== NIF3-like protein 1 (Nif3l1), Mus musculus (entries 1 to 163 of 327) ==

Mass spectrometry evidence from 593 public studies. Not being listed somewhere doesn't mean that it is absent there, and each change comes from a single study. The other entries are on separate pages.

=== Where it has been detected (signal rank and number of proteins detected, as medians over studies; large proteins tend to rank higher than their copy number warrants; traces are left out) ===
* blood myeloid cells	#66 of 6000 (1 study)
* midbrain	#520 of 5100 (1 study)
* cancer-associated fibroblasts	#770 of 5500 (1 study)
* lens fiber cells	#500 of 2300 (1 study)
* lens	#720 of 3100 (2 studies, 480 to 960)
* LM3 cells	#1000 of 5800 (1 study)
* neuroblastoma tumor	#1200 of 8200 (2 studies)
* nucleus pulposus	#900 of 4300 (1 study)
* NSC-34 cells	#1100 of 6300 (1 study)
* BV-2 cells	#1100 of 6100 (4 studies, 240 to 1300)
* colon (Mus musculus with Citrobacter rodentium)	#1100 of 4700 (1 study)
* Neuro-2a cells	#1300 of 6900 (3 studies, 750 to 1800)
* small cell lung cancer cells	#1200 of 5700 (1 study)
* oocytes	#950 of 3600 (4 studies, 760 to 3100)
* sperm	#1100 of 4200 (3 studies, 770 to 1700)
* nucleus accumbens	#990 of 3500 (2 studies, 730 to 1200)
* iKras PDAC cells	#1200 of 5100 (1 study)
* late 2-cell embryo	#1200 of 5200 (2 studies, 1100 to 1300)
* liver sinusoidal endothelial cells	#1400 of 6500 (1 study)
* oocytes and preimplantation embryos	#890 of 2600 (1 study)
* large intestine	#1500 of 7300 (1 study)
* corpus callosum	#1200 of 5100 (2 studies, 1200 to 1300)
* activated CD4+ T cells	#1200 of 4600 (2 studies, 770 to 1700)
* spinal cord stem cell cultures	#1300 of 4900 (1 study)
* reprogrammed hepatocytes	#1100 of 3800 (1 study)
* kidney glomerulus	#1700 of 8800 (1 study)
* Hepa 1-6 cells	#1400 of 6100 (2 studies, 1300 to 1600)
* retinal progenitor cells	#1300 of 4700 (1 study)
* neocortex	#1300 of 5100 (1 study)
* immortalized macrophages	#1300 of 4900 (1 study)
* mIMCD-3 cells	#1300 of 5100 (2 studies, 740 to 1900)
* embryonic cerebral cortex	#1500 of 6200 (2 studies, 920 to 2000)
* spinal cord neural stem cells	#1400 of 5400 (1 study)
* visceral adipose tissue	#1500 of 6300 (2 studies, 1100 to 2000)
* gastruloids	#1400 of 5000 (1 study)
* cortical astrocytes	#1600 of 6500 (1 study)
* reticulocytes	#870 of 2000 (1 study)
* adipose tissue	#1600 of 6500 (1 study)
* subcutaneous adipose tissue	#1500 of 6200 (2 studies, 1200 to 1900)
* N9 microglia	#1600 of 6300 (1 study)
* late 1-cell embryo	#1400 of 5200 (2 studies, 1200 to 1600)
* cortical cultures (Mus musculus with Human alphaherpesvirus 1)	#1300 of 4100 (1 study)
* cerebral cortex	#1400 of 5000 (13 studies, middle half 1300 to 1700)
* embryo	#1500 of 5400 (2 studies, 750 to 2200)
* somites	#1800 of 7500 (1 study)
* cortical neurons (Mus musculus with West Nile virus)	#1400 of 4800 (1 study)
* pericytes	#1400 of 5000 (1 study)
* posterior presomitic mesoderm	#1800 of 7400 (1 study)
* 4-cell embryo	#1200 of 3600 (2 studies, 1000 to 1400)
* anterior presomitic mesoderm	#1800 of 7500 (1 study)
* kidney tubules	#1600 of 6100 (2 studies, 1500 to 1700)
* gonadal adipose tissue	#1700 of 6400 (1 study)
* hepatocytes	#1700 of 6600 (3 studies, 830 to 2900)
* liver endothelial cells	#1400 of 4100 (1 study)
* cortical cultures	#1400 of 4200 (1 study)
* peripheral nerve	#1200 of 2900 (1 study)
* immortalized bone marrow-derived macrophages	#1500 of 5100 (3 studies, 1400 to 2100)
* pancreatic islets	#1800 of 7200 (4 studies, 1700 to 3000)
* podocytes	#1900 of 7400 (1 study)
* pancreatic epithelial cells	#1600 of 5400 (1 study)
* neural progenitor cells	#1500 of 4600 (2 studies, 1400 to 1600)
* striatum	#1600 of 5100 (7 studies, 560 to 2500)
* spinal cord	#1300 of 3300 (5 studies, 900 to 1900)
* cortical neurons	#1600 of 5500 (7 studies, 1200 to 3000)
* MII oocytes	#1600 of 5200 (3 studies, 1000 to 1600)
* stomach	#1900 of 7700 (3 studies, 1600 to 2200)
* ovary	#1800 of 6900 (2 studies, 1600 to 2100)
* brainstem	#1600 of 5000 (2 studies, 1500 to 1600)
* pancreatic cancer cells	#1900 of 7100 (1 study)
* forebrain excitatory neurons	#1500 of 4700 (1 study)
* jejunum	#1600 of 5400 (3 studies, 760 to 2900)
* thalamus	#2100 of 8800 (1 study)
* brain	#1600 of 5100 (41 studies, middle half 1300 to 2100)
* retina	#1400 of 3800 (12 studies, middle half 1100 to 1500)
* small intestine	#1800 of 6000 (2 studies, 1500 to 2000)
* CLU177 cells	#1500 of 4100 (1 study)
* gonadal white adipocytes	#2000 of 7600 (1 study)
* primary neurons	#2200 of 9200 (1 study)
* BMA3.1A7 cells	#1700 of 5500 (1 study)
* morula	#1500 of 4300 (2 studies, 1100 to 1900)
* dorsal root ganglion	#2100 of 7900 (3 studies, 1600 to 2200)
* neural retina	#1800 of 6200 (2 studies, 1500 to 2200)
* glomeruli	#2300 of 9700 (1 study)
* NCU10K cells	#1400 of 3600 (1 study)
* C2C12 cells	#1800 of 6100 (2 studies, 1300 to 2400)
* head	#1800 of 5800 (1 study)
* hippocampus	#1600 of 4400 (37 studies, middle half 1300 to 1900)
* paw skin	#2000 of 6900 (2 studies, 1600 to 2300)
* primary myoblasts	#1700 of 5000 (2 studies, 1300 to 2100)
* pancreatic cancer organoids	#1700 of 5100 (1 study)
* saliva	#1300 of 2700 (1 study)
* spleen	#2100 of 7000 (10 studies, middle half 2000 to 2600)
* RAW264.7 cells	#1800 of 5300 (3 studies, 1600 to 1900)
* inhibitory forebrain neurons	#1500 of 3800 (1 study)
* B16 cells	#1900 of 5600 (1 study)
* AML12 cells	#1600 of 4100 (3 studies, 1400 to 1800)
* IMG microglial cells	#2200 of 7700 (2 studies, 2000 to 2300)
* B cells	#1900 of 6000 (3 studies, 1900 to 3800)
* CD4+ T cells	#2100 of 7100 (7 studies, 1300 to 2600)
* embryonic stem cells	#1800 of 5000 (24 studies, middle half 1300 to 2100)
* frontal cortex	#1600 of 4200 (1 study)
* J774A.1 cells	#1900 of 5900 (1 study)
* prefrontal cortex	#1900 of 5600 (4 studies, 1800 to 2400)
* spleen T cells	#1400 of 3300 (1 study)
* pancreas	#2200 of 7400 (2 studies, 2000 to 2300)
* hypothalamus	#1800 of 5000 (8 studies, middle half 1400 to 2000)
* cerebellum	#1500 of 3600 (9 studies, middle half 1400 to 1800)
* cortex	#1700 of 4200 (3 studies, 1400 to 1800)
* lung tumor	#1800 of 5000 (2 studies, 1400 to 2200)
* Th17 cells	#1400 of 3100 (1 study)
* intestine	#2000 of 6000 (4 studies, 800 to 4400)
* cardiomyocytes	#2000 of 5800 (2 studies, 1800 to 2100)
* full-grown oocytes	#1500 of 3400 (1 study)
* tenocytes	#2000 of 6200 (1 study)
* cultured microglia	#2200 of 7000 (1 study)
* embryo head	#2200 of 7400 (1 study)
* sciatic nerve	#1900 of 5500 (6 studies, 1200 to 2200)
* marginal zone B cells	#1800 of 4900 (1 study)
* splenic marginal zone B cells	#1800 of 4900 (1 study)
* forearm bone	#2100 of 6400 (1 study)
* C2C12 myoblasts	#1100 of 1700 (1 study)
* blood progenitor cells	#2400 of 8300 (1 study)
* C2C12 myotubes	#1600 of 3800 (3 studies, 1600 to 2300)
* B16-F10 cells	#2300 of 7400 (1 study)
* rectus femoris muscle	#1400 of 2700 (1 study)
* femur	#2100 of 6200 (1 study)
* astrocytes	#2200 of 6800 (2 studies, 180 to 4300)
* naive CD4+ T cells	#1700 of 3800 (3 studies, 680 to 1800)
* aorta	#1900 of 4600 (2 studies, 1800 to 1900)
* bone marrow-derived macrophages	#2200 of 6200 (7 studies, 1800 to 3400)
* calvarial osteoblasts	#1900 of 4800 (1 study)
* kidney medullary cells	#1800 of 4200 (1 study)
* pelvis	#2200 of 6100 (1 study)
* heart left ventricle	#2000 of 5000 (3 studies, 1900 to 3000)
* testis	#2200 of 6600 (6 studies, 1600 to 3200)
* activated B cells	#2400 of 7800 (2 studies, 2400 to 2500)
* T cells	#2200 of 6100 (3 studies, 1300 to 2300)
* intestinal organoids	#2000 of 5300 (2 studies)
* bEnd.3 cells	#2100 of 5300 (2 studies, 1800 to 2400)
* induced regulatory T cells	#1700 of 3800 (1 study)
* ventral tegmental area	#1600 of 3200 (1 study)
* cortico-hippocampal neurons	#1700 of 3800 (1 study)
* CT26 cells	#1300 of 2100 (1 study)
* kidney	#2200 of 5800 (18 studies, middle half 1900 to 2500)
* embryonic fibroblasts	#2200 of 5900 (22 studies, middle half 1700 to 2400)
* blastocyst	#2000 of 5100 (2 studies, 1700 to 2400)
* lymph node fibroblastic reticular cells	#1500 of 2800 (1 study)
* bone marrow	#2500 of 7600 (2 studies, 1900 to 3100)
* thoracic aorta	#2600 of 7900 (1 study)
* tibialis anterior muscle	#1300 of 2000 (1 study)
* Pfa1 embryonic fibroblasts	#1500 of 2800 (1 study)
* hippocampal neurons	#2500 of 7300 (2 studies, 2000 to 3000)
* preosteoclasts	#2200 of 5600 (1 study)
* brown adipose tissue	#2000 of 4700 (8 studies, middle half 1700 to 2100)
* liver	#2100 of 5300 (68 studies, middle half 1800 to 2500)
* cerebrospinal fluid	#1600 of 2800 (1 study)
* cortical thymic epithelial cells	#1600 of 2900 (1 study)
* cecum	#1900 of 4200 (1 study)
* Pfa1 cells	#1900 of 4100 (1 study)
* subcutaneous white adipose tissue	#2300 of 6100 (3 studies, 1600 to 2400)
* hematopoietic progenitor cells	#2400 of 6600 (1 study)
* fibroblasts	#2400 of 6400 (2 studies, 2200 to 2600)
* small intestine epithelium	#2000 of 4200 (2 studies, 1900 to 2100)